## RASAL1 RasGAP-activating-like protein 1 in Homo sapiens

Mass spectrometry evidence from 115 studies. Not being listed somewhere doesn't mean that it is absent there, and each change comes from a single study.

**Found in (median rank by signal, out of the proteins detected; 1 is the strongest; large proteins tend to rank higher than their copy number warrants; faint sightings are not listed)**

- OCI-Ly1 cells  rank 840 of 7900 (1 study)
- perirhinal cortex  rank 720 of 4900 (1 study)
- prefrontal cortex  rank 1200 of 8500 (1 study)
- premotor cortex  rank 800 of 3700 (1 study)
- organotypic epidermis  rank 1100 of 6700 (1 study)
- hippocampal graft (Homo sapiens with Mus musculus)  rank 1500 of 7600 (1 study)
- hippocampus  rank 1200 of 4100 (4 studies, 850 to 3100)
- stratum corneum  rank 1100 of 3500 (1 study)
- sweat  rank 620 of 920 (2 studies, 610 to 620)
- RPMI-8226 cells  rank 1600 of 6200 (2 studies, 1300 to 2000)
- SW480 cells  rank 1700 of 6900 (3 studies, 1700 to 3300)
- oral squamous cell carcinoma  rank 1400 of 4600 (1 study)
- cerebral cortex  rank 1700 of 5500 (4 studies, 1100 to 1900)
- KM12C cells  rank 1900 of 6800 (1 study)
- JeKo-1 cells  rank 1700 of 5500 (1 study)
- white matter  rank 1300 of 3100 (4 studies, 710 to 2100)
- skin organoid epidermis  rank 2000 of 7100 (1 study)
- frontal cortex  rank 1500 of 4100 (3 studies, 940 to 2100)
- temporal cortex  rank 1700 of 4800 (2 studies, 1300 to 2100)
- iPSC-derived microglia  rank 2100 of 6700 (2 studies, 2000 to 2100)
- low-grade serous ovarian carcinoma cell lines  rank 1900 of 5500 (1 study)
- B-ALL cells  rank 1100 of 1800 (1 study)
- NCI-H660 cells  rank 2600 of 9500 (1 study)
- dentate gyrus  rank 1900 of 4900 (1 study)
- KM12SM cells  rank 2200 of 6700 (1 study)
- MCF7 and T47D cells  rank 2400 of 7400 (1 study)
- colon organoids  rank 2400 of 7500 (1 study)
- renal proximal tubular epithelial cells  rank 2500 of 7500 (1 study)
- renal proximal tubular epithelial cells (Homo sapiens with BK polyomavirus)  rank 2500 of 7500 (1 study)
- substantia nigra  rank 2100 of 5000 (2 studies, 1700 to 2500)
- brain  rank 2200 of 4700 (5 studies, 1000 to 4400)
- nasal mucosa  rank 2100 of 4000 (1 study)
- tumor  rank 2700 of 6200 (1 study)
- Ramos cells  rank 2800 of 6600 (3 studies, 1700 to 3000)
- kidney  rank 2600 of 5400 (2 studies, 2200 to 2900)
- esophagus  rank 2700 of 5900 (2 studies, 2200 to 3200)
- MD55A3 cells  rank 3100 of 7700 (1 study)
- Calu-3 cells (Homo sapiens with Severe acute respiratory syndrome coronavirus 2)  rank 3100 of 7400 (4 studies, 1500 to 4000)
- jejunal enteroids  rank 2900 of 6700 (1 study)
- kidney tubulointerstitium  rank 3000 of 6800 (1 study)
- middle temporal gyrus  rank 2200 of 3200 (1 study)
- temporal lobe  rank 2400 of 3800 (1 study)
- thyroid gland  rank 2500 of 4100 (2 studies, 2200 to 2800)
- kidney tubular epithelial cells  rank 3700 of 9200 (1 study)
- kidney cortex  rank 3100 of 6200 (1 study)
- Burkitt lymphoma tumor  rank 2700 of 4900 (1 study)
- luminal progenitor cells  rank 3000 of 5800 (1 study)
- OVSAHO cells  rank 2800 of 5000 (1 study)
- enteroids  rank 3200 of 6300 (1 study)
- transplanted colon organoids  rank 2700 of 4700 (1 study)
- SW620 cells  rank 3400 of 7300 (2 studies, 2000 to 4900)
- adrenal gland  rank 3500 of 6900 (2 studies, 3400 to 3500)
- mature monocyte-derived dendritic cells  rank 2600 of 3800 (1 study)
- CA1 region of hippocampus  rank 3200 of 5300 (1 study)
- Merkel cell carcinoma xenograft tumor (Homo sapiens with Mus musculus)  rank 4600 of 11000 (1 study)
- entorhinal cortex  rank 3100 of 4800 (1 study)
- ovarian tumor  rank 3900 of 7300 (1 study)
- pancreatic stroma  rank 3300 of 5300 (1 study)
- Calu-3 cells  rank 4000 of 7400 (2 studies, 3900 to 4000)
- HT-29 cells  rank 4200 of 8300 (2 studies, 3900 to 4500)
- MDA-MB-468 cells  rank 3800 of 6700 (1 study)
- exocrine pancreas parenchyma  rank 3600 of 5900 (1 study)
- MCF7 cells  rank 4000 of 7100 (4 studies, 3000 to 5200)
- pancreas  rank 3800 of 6200 (1 study)
- lung tumor  rank 4000 of 6800 (2 studies, 3600 to 4400)
- MDA-MB-231 cells  rank 4000 of 5900 (1 study)
- A-498 cells  rank 4500 of 7400 (1 study)
- colon goblet cells  rank 4400 of 6800 (1 study)
- urothelial cells  rank 4700 of 7500 (1 study)
- urothelial cells (Homo sapiens with BK polyomavirus)  rank 4700 of 7500 (1 study)
- MCF10A cells  rank 5000 of 8400 (2 studies, 4900 to 5100)
- TT cells  rank 5000 of 8100 (1 study)
- DAOY cells  rank 4900 of 7000 (1 study)
- microglia  rank 4900 of 7200 (1 study)
- lung  rank 5800 of 8800 (1 study)
- KYSE-270 cells  rank 5700 of 8300 (1 study)
- lymphoma cell lines  rank 6200 of 9100 (1 study)
- colorectal tumor  rank 6800 of 10000 (1 study)

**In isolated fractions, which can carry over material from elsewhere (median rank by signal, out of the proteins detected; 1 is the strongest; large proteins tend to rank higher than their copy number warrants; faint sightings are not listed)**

- white matter, extracellular vesicles  rank 320 of 3500 (1 study)
- angular gyrus, sarkosyl-insoluble fraction  rank 1200 of 7500 (1 study)
- cerebral cortex, synaptoneurosomes  rank 1100 of 5400 (1 study)

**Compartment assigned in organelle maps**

- cytosol  NCI-H2009 cells

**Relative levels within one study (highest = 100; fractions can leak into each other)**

- HCC70 cells 100, MCF7 cells 85, HCC1937 cells 58, HCC1187 cells 53, down to HCC1569 cells 22
- SUM185PE cells 100, HCC1937 cells 26, HCC2157 cells 23, HCC1599 cells 23, down to BT-549 cells 11

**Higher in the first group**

- primary B cells isolated from human peripheral blood and cultured; EBV infection (2 days) vs uninfected: 4x (n=3)
- primary B cells isolated from human peripheral blood and cultured; EBV infection (4 days) vs uninfected: 4.5x (n=3)
- primary B cells isolated from human peripheral blood and cultured; EBV infection (7 days) vs uninfected: 4.6x (n=3)
- primary B cells isolated from human peripheral blood and cultured; EBV infection (14 days) vs uninfected: 2.8x (n=3)
- human Calu-3 cells; SARS-CoV-2 infection (24 h) vs mock: 1.3x (n=3)
- 10-week cortical organoids differentiated from human induced pluripotent stem cells vs human induced pluripotent stem cells (UCLiOO017-A-1 line); cortical organoids (IDMA medium) vs undifferentiated iPSCs: quantified only in IDMA organoid (n=3)
- microdissected parenchymal regions of pancreas from pancreatic ductal adenocarcinoma patients; neoplastic parenchyma vs histologically healthy acinar parenchyma: 2.9x (n=9)
- human OCI-Ly18 diffuse large B cell lymphoma cells; DOT1L inhibitor plus EZH2 inhibitor vs DMSO: 1.7x (n=4)
- human OCI-Ly8 diffuse large B cell lymphoma cells; DOT1L inhibitor plus EZH2 inhibitor vs DMSO: 1.9x (n=4)
- skin tape strips from adults with moderate-to-severe atopic dermatitis, abrocitinib arm; abrocitinib 4 weeks vs before treatment, lesional skin: 1.6x (n=11)
- human SW620 colorectal adenocarcinoma cells vs human SW480 colorectal adenocarcinoma cells; SW620 vs SW480 cells: 1.8x (n=3)
- human WaGa Merkel cell carcinoma cells; TA shRNA knockdown vs wild type (10 days): 1.9x (n=3)

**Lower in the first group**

- differentiated epithelial cells of human colon organoids grown in vitro vs stem cells of human colon organoids grown in vitro; differentiated cells vs stem cells: 1.8x (n=3)
- human HCT-116 colon cancer cells; CB039 (24 h) vs DMSO: 2x (n=4)
- human HCT-116 colon cancer cells; CB093 (24 h) vs DMSO: 1.8x (n=4)
- human HEK293T cells; chronic heat stress 39 °C for 1 day vs 37 °C, wild type: 1.8x (n=3)
- human HEK293T cells; chronic heat stress 39 °C for 1 day vs 37 °C, Hsp90α knockout: 1.7x (n=3)
- human HEK293T cells; chronic heat stress 39 °C for 4 days vs 37 °C, Hsp90α knockout: 2.2x (n=3)
- human jejunal enteroids derived from adult stem cells; basal-out suspension culture vs Matrigel culture, both in differentiation medium for 6 days: 1.8x (n=4)
- human jejunal enteroids derived from adult stem cells; apical-out suspension culture vs Matrigel culture, both in differentiation medium for 6 days: 2.1x (n=4)
- human JeKo-1 mantle cell lymphoma cells with CRISPR activation; CTL019 CAR-T cells (3 days) vs no CAR-T cells, non-targeting control: 1.5x (n=3)
- fresh-frozen tumour tissue from patients with liver or bile duct cancers; hepatocellular carcinoma vs intrahepatic cholangiocarcinoma on normal liver: 19x (n=6)
- in vitro polarized macrophages derived from blood monocytes of healthy donors; M1 polarization (LPS + IFN-gamma) vs M2 polarization (IL-4 + IL-13): 2.3x (n=3)
- laser-microdissected cells from formalin-fixed prostate tissue of a patient with signet ring cell carcinoma; signet ring carcinoma cells vs non-cancerous epithelial cells: 2.7x (n=3)
- laser-microdissected grey matter of temporal cortex from human post-mortem brain; semantic dementia vs non-demented controls: 1.6x (n=22)

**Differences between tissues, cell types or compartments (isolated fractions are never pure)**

- extracellular vesicles isolated by density gradient from postmortem brain tissue of individuals with Alzheimer's disease; density fraction 7 (mitochondria-enriched EVs) vs fraction 4 (endo-lysosomal-enriched EVs): 1.6x lower (n=8)
- extracellular vesicles isolated by density gradient from postmortem brain tissue of individuals with Alzheimer's disease; density fraction 8 vs fraction 1: 4.3x lower (n=5)
- cortical brain tissue of healthy adult humans; isolated cerebral vessels vs bulk cortical tissue: 6.9x lower (n=4)
- laser-microdissected epithelial cells from human fallopian tube lesions and high-grade serous carcinoma; FOXJ1-positive vs FOXJ1-negative epithelium: 2x lower (n=25)
- extracellular vesicles from conditioned medium of human Jurkat cells; 100,000 g pellet vs 10,000 g pellet: 2.9x higher (n=3)
- Homo sapiens; KURAMOCHI vs OVSAHO cells: quantified only in OVSAHO (n=6)
- laser-microdissected formalin-fixed paraffin-embedded lung sections from people with idiopathic pulmonary fibrosis; blood vessels vs alveoli: 2.6x higher (n=3)